== ZNF134 Zinc finger protein 134 in Homo sapiens ==

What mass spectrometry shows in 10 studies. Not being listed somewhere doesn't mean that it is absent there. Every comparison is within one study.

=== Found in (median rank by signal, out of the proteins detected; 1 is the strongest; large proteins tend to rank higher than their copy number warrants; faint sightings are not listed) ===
- Merkel cell carcinoma xenograft tumor (Homo sapiens with Mus musculus) — rank 3700 of 11000 (1 study)
- induced pluripotent stem cells — rank 5100 of 8000 (1 study)
- T-REx-293 cells — rank 5700 of 8900 (1 study)

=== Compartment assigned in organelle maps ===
- nucleus — NCI-H1568 cells, NCI-H1975 cells, NCI-H727 cells

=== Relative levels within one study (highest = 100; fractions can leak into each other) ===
- SK-BR-3 cells 100, HCC1569 cells 81, HCC1937 cells 65, HCC1954 cells 63, down to HCC1187 cells 31
- P12-ICHIKAWA cells 100, Kasumi-9 cells 67, COG-LL-319h cells 67, HPB-ALL cells 63, down to CCRF-SB cells 33

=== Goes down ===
- day 7 of neuronal induction vs undifferentiated iPSCs — human iPSC-derived cells carrying doxycycline-inducible NGN2, cultured feeder-free — quantified only in iPSC (n=3)
- day 14 of neuronal induction vs undifferentiated iPSCs — human iPSC-derived cells carrying doxycycline-inducible NGN2, cultured feeder-free — 5.7x (n=3)
- day 17 of differentiation vs day 0 — human induced pluripotent stem cells differentiated into keratinocytes in culture — 2.4x (n=5)
- 2% DMSO vs N2B27 medium without DMSO — human naive pluripotent stem cells differentiated in 2D culture toward trophectoderm — 1.8x

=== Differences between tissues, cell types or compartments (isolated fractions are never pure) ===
- nucleus vs cytosol, resting cells — Homo sapiens CD4+ T cells — 3.7x higher (n=3)